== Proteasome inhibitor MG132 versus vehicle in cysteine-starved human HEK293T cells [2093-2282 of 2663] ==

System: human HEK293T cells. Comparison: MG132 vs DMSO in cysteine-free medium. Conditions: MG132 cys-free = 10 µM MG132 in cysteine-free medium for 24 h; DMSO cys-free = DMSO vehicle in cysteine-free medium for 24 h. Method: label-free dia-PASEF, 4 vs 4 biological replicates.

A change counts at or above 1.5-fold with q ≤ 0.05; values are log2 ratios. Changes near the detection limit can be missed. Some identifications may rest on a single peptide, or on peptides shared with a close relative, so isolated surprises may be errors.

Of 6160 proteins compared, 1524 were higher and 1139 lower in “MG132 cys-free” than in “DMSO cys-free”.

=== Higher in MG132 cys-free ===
Eukaryotic translation initiation factor 3 subunit F (EIF3F) [O00303]: +0.9, 4/4 agree; Protein S100-P (S100P) [P25815]: +0.8, 4/4 agree; Peptidyl-prolyl cis-trans isomerase B (PPIB) [P23284]: +0.8, 4/4 agree; Phosphoribosyl pyrophosphate synthase-associated protein 2 (PRPSAP2) [O60256]: +0.8, 4/4 agree; Transcription initiation factor TFIID subunit 12 (TAF12) [Q16514]: +0.8, 4/4 agree; UTP--glucose-1-phosphate uridylyltransferase (UGP2) [Q16851]: +0.8, 4/4 agree; 5'-AMP-activated protein kinase subunit beta-1 (PRKAB1) [Q9Y478]: +0.8, 4/4 agree; DnaJ homolog subfamily B member 4 (DNAJB4) [Q9UDY4]: +0.8, 4/4 agree; Dynamin-3 (DNM3) [Q9UQ16]: +0.8, 4/4 agree; Histone deacetylase 1 (HDAC1) [Q13547]: +0.8, 4/4 agree; Nucleoporin SEH1 (SEH1L) [Q96EE3]: +0.8, 4/4 agree; Ubiquitin carboxyl-terminal hydrolase 19 (USP19) [O94966]: +0.8, 4/4 agree; Actin-related protein 3 (ACTR3) [P61158]: +0.8, 4/4 agree; Large ribosomal subunit protein eL8 (RPL7A) [P62424]: +0.8, 4/4 agree; Cytoskeleton-associated protein 2 (CKAP2) [Q8WWK9]: +0.8, 4/4 agree; TBC1 domain family member 13 (TBC1D13) [Q9NVG8]: +0.8, 4/4 agree; Zinc finger protein 16 (ZNF16) [P17020]: +0.8, 4/4 agree; NudC domain-containing protein 1 (NUDCD1) [Q96RS6]: +0.8, 4/4 agree; Glutathione S-transferase LANCL1 (LANCL1) [O43813]: +0.8, 4/4 agree; Sister chromatid cohesion protein DCC1 (DSCC1) [Q9BVC3]: +0.8, 4/4 agree.
Mitogen-activated protein kinase 1 (MAPK1) [P28482]: +0.8, 4/4 agree; Large ribosomal subunit protein eL34 (RPL34) [P49207]: +0.8, 4/4 agree; Ras-related protein Ral-A (RALA) [P11233]: +0.8, 4/4 agree; Golgi SNAP receptor complex member 2 (GOSR2) [O14653]: +0.8, 4/4 agree; Protein OS-9 (OS9) [Q13438]: +0.8, 4/4 agree; Adenine phosphoribosyltransferase (APRT) [P07741]: +0.8, 4/4 agree; Coiled-coil domain-containing protein 136 (CCDC136) [Q96JN2]: +0.8, 4/4 agree; Stomatin (STOM) [P27105]: +0.8, 4/4 agree; RNA cytosine C(5)-methyltransferase NSUN2 (NSUN2) [Q08J23]: +0.8, 4/4 agree; Prolyl endopeptidase (PREP) [P48147]: +0.8, 4/4 agree; 14-3-3 protein theta (YWHAQ) [P27348]: +0.8, 4/4 agree; T-complex protein 1 subunit beta (CCT2) [P78371]: +0.8, 4/4 agree; DNA replication licensing factor MCM2 (MCM2) [P49736]: +0.8, 4/4 agree; TIMELESS-interacting protein (TIPIN) [Q9BVW5]: +0.8, 4/4 agree; Transaldolase (TALDO1) [P37837]: +0.8, 4/4 agree; WD repeat-containing protein 43 (WDR43) [Q15061]: +0.8, 4/4 agree; COP9 signalosome complex subunit 5 (COPS5) [Q92905]: +0.8, 4/4 agree; DnaJ homolog subfamily B member 6 (DNAJB6) [O75190]: +0.8, 4/4 agree; Ubiquitin-protein ligase E3C (UBE3C) [Q15386]: +0.8, 4/4 agree; Probable serine carboxypeptidase CPVL (CPVL) [Q9H3G5]: +0.8, 4/4 agree.
Protein polybromo-1 (PBRM1) [Q86U86]: +0.8, 3/3 agree; Cytoplasmic FMR1-interacting protein 1 (CYFIP1) [Q7L576]: +0.8, 4/4 agree; Homeobox protein engrailed-2 (EN2) [P19622]: +0.8, 4/4 agree; Small ribosomal subunit protein uS17 (RPS11) [P62280]: +0.8, 4/4 agree; Stathmin-3 (STMN3) [Q9NZ72]: +0.8, 4/4 agree; N-alpha-acetyltransferase 15, NatA auxiliary subunit (NAA15) [Q9BXJ9]: +0.8, 4/4 agree; Protein MCM10 homolog (MCM10) [Q7L590]: +0.8, 4/4 agree; Exosome complex exonuclease RRP44 (DIS3) [Q9Y2L1]: +0.8, 4/4 agree; Small ribosomal subunit protein uS9m (MRPS9) [P82933]: +0.8, 4/4 agree; UBX domain-containing protein 6 (UBXN6) [Q9BZV1]: +0.8, 4/4 agree; Thioredoxin-like protein 1 (TXNL1) [O43396]: +0.8, 4/4 agree; Charged multivesicular body protein 2a (CHMP2A) [O43633]: +0.8, 4/4 agree; Insulin gene enhancer protein ISL-2 (ISL2) [Q96A47]: +0.8, 4/4 agree; Aminopeptidase B (RNPEP) [Q9H4A4]: +0.8, 4/4 agree; Elongation factor 1-alpha 2 (EEF1A2) [Q05639]: +0.8, 4/4 agree; Intraflagellar transport protein 46 homolog (IFT46) [Q9NQC8]: +0.8, 4/4 agree; GPN-loop GTPase 1 (GPN1) [Q9HCN4]: +0.8, 4/4 agree; Mitochondrial import receptor subunit TOM20 homolog (TOMM20) [Q15388]: +0.8, 4/4 agree; Cyclin-dependent kinase inhibitor 1C (CDKN1C) [P49918]: +0.8, 4/4 agree; Neutral amino acid transporter 9 (SLC38A9) [Q8NBW4]: +0.8, 4/4 agree.
Alpha-globin transcription factor CP2 (TFCP2) [Q12800]: +0.8, 4/4 agree; Serpin B6 (SERPINB6) [P35237]: +0.8, 4/4 agree; Homeobox protein MSX-2 (MSX2) [P35548]: +0.8, 4/4 agree; Coactosin-like protein (COTL1) [Q14019]: +0.8, 4/4 agree; Cytoplasmic aconitate hydratase (ACO1) [P21399]: +0.8, 4/4 agree; Nuclear migration protein nudC (NUDC) [Q9Y266]: +0.8, 4/4 agree; RNA-binding protein 48 (RBM48) [Q5RL73]: +0.8, 4/4 agree; Hsp70-binding protein 1 (HSPBP1) [Q9NZL4]: +0.8, 4/4 agree; Pre-mRNA-splicing factor 38B (PRPF38B) [Q5VTL8]: +0.8, 4/4 agree; Interleukin-6 receptor subunit beta (IL6ST) [P40189]: +0.8, 4/4 agree; Peroxiredoxin-6 (PRDX6) [P30041]: +0.8, 4/4 agree; 3-ketoacyl-CoA thiolase, peroxisomal (ACAA1) [P09110]: +0.8, 4/4 agree; Putative lipid scramblase CLPTM1 (CLPTM1) [O96005]: +0.8, 4/4 agree; Aconitate hydratase, mitochondrial (ACO2) [Q99798]: +0.8, 4/4 agree; Protein MIS12 homolog (MIS12) [Q9H081]: +0.8, 4/4 agree; Nonsense-mediated mRNA decay factor SMG8 (SMG8) [Q8ND04]: +0.8, 4/4 agree; Ribosomal protein S6 kinase alpha-3 (RPS6KA3) [P51812]: +0.8, 4/4 agree; Phosducin-like protein 3 (PDCL3) [Q9H2J4]: +0.8, 4/4 agree; Lipid droplet-regulating VLDL assembly factor AUP1 (AUP1) [Q9Y679]: +0.8, 4/4 agree; Vacuolar protein sorting-associated protein 45 (VPS45) [Q9NRW7]: +0.8, 4/4 agree.
Protein YIPF6 (YIPF6) [Q96EC8]: +0.8, 4/4 agree; Disks large-associated protein 5 (DLGAP5) [Q15398]: +0.8, 4/4 agree; X-ray repair cross-complementing protein 5 (XRCC5) [P13010]: +0.8, 4/4 agree; NELL2-interacting cell ontogeny regulator 1 (NICOL1) [Q5BLP8]: +0.8, 4/4 agree; Protein phosphatase 1 regulatory subunit 7 (PPP1R7) [Q15435]: +0.8, 4/4 agree; Protein FAM219A (FAM219A) [Q8IW50]: +0.8, 4/4 agree; Chaperone Ric-8A (RIC8A) [Q9NPQ8]: +0.8, 4/4 agree; Mannose-1-phosphate guanylyltransferase regulatory subunit alpha (GMPPA) [Q96IJ6]: +0.8, 4/4 agree; Prolyl 3-hydroxylase 1 (P3H1) [Q32P28]: +0.8, 4/4 agree; Protein FAM133B (FAM133B) [Q5BKY9]: +0.8, 4/4 agree; Zinc finger protein 576 (ZNF576) [Q9H609]: +0.8, 4/4 agree; ATP-dependent 6-phosphofructokinase, muscle type (PFKM) [P08237]: +0.8, 4/4 agree; Rab11 family-interacting protein 3 (RAB11FIP3) [O75154]: +0.8, 4/4 agree; Small VCP/p97-interacting protein (SVIP) [Q8NHG7]: +0.8, 4/4 agree; Ubiquitin-like modifier-activating enzyme ATG7 (ATG7) [O95352]: +0.8, 4/4 agree.

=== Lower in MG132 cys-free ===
Protein FAM171A2 (FAM171A2) [A8MVW0]: -0.6, 4/4 agree; Disco-interacting protein 2 homolog A (DIP2A) [Q14689]: -0.6, 4/4 agree; Signal transducing adapter molecule 1 (STAM) [Q92783]: -0.6, 4/4 agree; Voltage-dependent calcium channel subunit alpha-2/delta-1 (CACNA2D1) [P54289]: -0.6, 4/4 agree; OTU domain-containing protein 4 (OTUD4) [Q01804]: -0.6, 4/4 agree; Phosphatidylinositol-3,5-bisphosphate 3-phosphatase MTMR3 (MTMR3) [Q13615]: -0.6, 4/4 agree; NPC intracellular cholesterol transporter 2 (NPC2) [P61916]: -0.6, 4/4 agree; Double-stranded RNA-binding protein Staufen homolog 2 (STAU2) [Q9NUL3]: -0.6, 4/4 agree; Ubiquitin-ribosomal protein eS31 fusion protein (RPS27A) [P62979]: -0.6, 4/4 agree; Uncharacterized protein C1orf50 (C1orf50) [Q9BV19]: -0.6, 4/4 agree; TOX high mobility group box family member 2 (TOX2) [Q96NM4]: -0.6, 4/4 agree; Breakpoint cluster region protein (BCR) [P11274]: -0.6, 4/4 agree; Nuclear pore glycoprotein p62 (NUP62) [P37198]: -0.6, 4/4 agree; Adhesion G protein-coupled receptor L1 (ADGRL1) [O94910]: -0.6, 4/4 agree; Rho GTPase-activating protein 17 (ARHGAP17) [Q68EM7]: -0.6, 4/4 agree; snRNA-activating protein complex subunit 5 (SNAPC5) [O75971]: -0.6, 4/4 agree; ASNSD1 upstream open reading frame protein (ASDURF) [L0R819]: -0.6, 4/4 agree; Zinc finger protein 346 (ZNF346) [Q9UL40]: -0.6, 4/4 agree; Small ribosomal subunit protein eS12 (RPS12) [P25398]: -0.6, 4/4 agree; YY1-associated factor 2 (YAF2) [Q8IY57]: -0.6, 4/4 agree; HMG domain-containing protein 4 (HMGXB4) [Q9UGU5]: -0.6, 4/4 agree; Bromodomain-containing protein 3 (BRD3) [Q15059]: -0.6, 4/4 agree; Uncharacterized protein KIAA1671 (KIAA1671) [Q9BY89]: -0.6, 4/4 agree; Lysine-specific demethylase PHF2 (PHF2) [O75151]: -0.6, 4/4 agree; Probable helicase senataxin (SETX) [Q7Z333]: -0.6, 4/4 agree; Histone-lysine N-methyltransferase KMT5B (KMT5B) [Q4FZB7]: -0.6, 4/4 agree; DNA-directed RNA polymerase III subunit RPC4 (POLR3D) [P05423]: -0.6, 4/4 agree; Serine/threonine-protein kinase WNK1 (WNK1) [Q9H4A3]: -0.6, 4/4 agree; UPF0688 protein C1orf174 (C1orf174) [Q8IYL3]: -0.6, 4/4 agree; Glutamate-rich protein 5 (ERICH5) [Q6P6B1]: -0.6, 4/4 agree.
Dysbindin domain-containing protein 1 (DBNDD1) [Q9H9R9]: -0.6, 4/4 agree; EH domain-binding protein 1 (EHBP1) [Q8NDI1]: -0.6, 4/4 agree; CBP80/20-dependent translation initiation factor (CTIF) [O43310]: -0.6, 4/4 agree; Pyridoxine-5'-phosphate oxidase (PNPO) [Q9NVS9]: -0.6, 4/4 agree; Centrin-2 (CETN2) [P41208]: -0.6, 4/4 agree; E3 ubiquitin-protein ligase ZFP91 (ZFP91) [Q96JP5]: -0.6, 4/4 agree; RAB6-interacting golgin (GORAB) [Q5T7V8]: -0.6, 4/4 agree; Cyclin-D-binding Myb-like transcription factor 1 (DMTF1) [Q9Y222]: -0.6, 4/4 agree; Heterogeneous nuclear ribonucleoprotein A/B (HNRNPAB) [Q99729]: -0.6, 4/4 agree; Centrosomal protein of 170 kDa (CEP170) [Q5SW79]: -0.6, 4/4 agree; Sperm-associated antigen 7 (SPAG7) [O75391]: -0.6, 4/4 agree; Septin-9 (SEPTIN9) [Q9UHD8]: -0.6, 4/4 agree; Single-stranded DNA-binding protein 3 (SSBP3) [Q9BWW4]: -0.6, 4/4 agree; Protein LYRIC (MTDH) [Q86UE4]: -0.6, 4/4 agree; Spermatogenesis-associated protein 33 (SPATA33) [Q96N06]: -0.6, 4/4 agree; Dynactin subunit 2 (DCTN2) [Q13561]: -0.6, 4/4 agree; Ubiquitin conjugation factor E4 B (UBE4B) [O95155]: -0.6, 4/4 agree; Guided entry of tail-anchored proteins factor CAMLG (CAMLG) [P49069]: -0.6, 4/4 agree; Roquin-1 (RC3H1) [Q5TC82]: -0.6, 4/4 agree; Bromodomain-containing protein 4 (BRD4) [O60885]: -0.6, 4/4 agree; Mitochondrial import inner membrane translocase subunit Tim10 (TIMM10) [P62072]: -0.6, 4/4 agree; B-cell CLL/lymphoma 9 protein (BCL9) [O00512]: -0.6, 4/4 agree; Phosphatase and actin regulator 2 (PHACTR2) [O75167]: -0.6, 4/4 agree; Peroxiredoxin-5, mitochondrial (PRDX5) [P30044]: -0.6, 4/4 agree; PAX3- and PAX7-binding protein 1 (PAXBP1) [Q9Y5B6]: -0.6, 4/4 agree; Anaphase-promoting complex subunit 13 (ANAPC13) [Q9BS18]: -0.6, 4/4 agree; Charged multivesicular body protein 5 (CHMP5) [Q9NZZ3]: -0.6, 4/4 agree; Cingulin-like protein 1 (CGNL1) [Q0VF96]: -0.6, 4/4 agree; Jupiter microtubule associated homolog 1 (JPT1) [Q9UK76]: -0.6, 4/4 agree; Pseudouridylate synthase 7 homolog (PUS7) [Q96PZ0]: -0.6, 4/4 agree.
APC membrane recruitment protein 1 (AMER1) [Q5JTC6]: -0.6, 4/4 agree; RAB11-binding protein RELCH (RELCH) [Q9P260]: -0.6, 4/4 agree; Protein MGARP (MGARP) [Q8TDB4]: -0.6, 4/4 agree; BSD domain-containing protein 1 (BSDC1) [Q9NW68]: -0.6, 4/4 agree; Splicing factor 3B subunit 2 (SF3B2) [Q13435]: -0.6, 4/4 agree; SUMO-interacting motif-containing protein 1 (SIMC1) [Q8NDZ2]: -0.6, 4/4 agree; U5 small nuclear ribonucleoprotein TSSC4 (TSSC4) [Q9Y5U2]: -0.6, 4/4 agree; Galectin-3-binding protein (LGALS3BP) [Q08380]: -0.6, 4/4 agree; Tropomyosin alpha-1 chain (TPM1) [P09493]: -0.6, 4/4 agree; AMP deaminase 2 (AMPD2) [Q01433]: -0.6, 4/4 agree; Histone acetyltransferase KAT2A (KAT2A) [Q92830]: -0.6, 4/4 agree; La-related protein 1 (LARP1) [Q6PKG0]: -0.6, 4/4 agree; Ankyrin repeat domain-containing protein 10 (ANKRD10) [Q9NXR5]: -0.6, 4/4 agree; Histone acetyltransferase KAT6B (KAT6B) [Q8WYB5]: -0.6, 4/4 agree; Differentially expressed in FDCP 6 homolog (DEF6) [Q9H4E7]: -0.6, 4/4 agree; Fanconi anemia core complex-associated protein 20 (FAAP20) [Q6NZ36]: -0.6, 4/4 agree; Neurogenic locus notch homolog protein 2 (NOTCH2) [Q04721]: -0.6, 4/4 agree; Proteasome activator complex subunit 1 (PSME1) [Q06323]: -0.6, 4/4 agree; Leucine zipper putative tumor suppressor 2 (LZTS2) [Q9BRK4]: -0.6, 4/4 agree; Testis-expressed protein 2 (TEX2) [Q8IWB9]: -0.6, 4/4 agree; CREB-binding protein (CREBBP) [Q92793]: -0.6, 4/4 agree; Nibrin (NBN) [O60934]: -0.6, 4/4 agree; Zinc finger C3H1 domain-containing protein (ZFC3H1) [O60293]: -0.6, 4/4 agree; Histone H1.2 (H1-2) [P16403]: -0.6, 4/4 agree; Desmocollin-2 (DSC2) [Q02487]: -0.6, 4/4 agree; Zinc finger FYVE domain-containing protein 9 (ZFYVE9) [O95405]: -0.6, 4/4 agree; 14 kDa phosphohistidine phosphatase (PHPT1) [Q9NRX4]: -0.6, 4/4 agree; 26S proteasome non-ATPase regulatory subunit 9 (PSMD9) [O00233]: -0.6, 4/4 agree; Girdin (CCDC88A) [Q3V6T2]: -0.6, 4/4 agree; Tyrosine-protein kinase ABL1 (ABL1) [P00519]: -0.6, 4/4 agree.
YLP motif-containing protein 1 (YLPM1) [P49750]: -0.6, 4/4 agree; Sorting nexin-15 (SNX15) [Q9NRS6]: -0.6, 4/4 agree; Protein canopy homolog 3 (CNPY3) [Q9BT09]: -0.6, 4/4 agree; Centrosomal protein of 170 kDa protein B (CEP170B) [Q9Y4F5]: -0.6, 4/4 agree; Negative elongation factor A (NELFA) [Q9H3P2]: -0.6, 4/4 agree.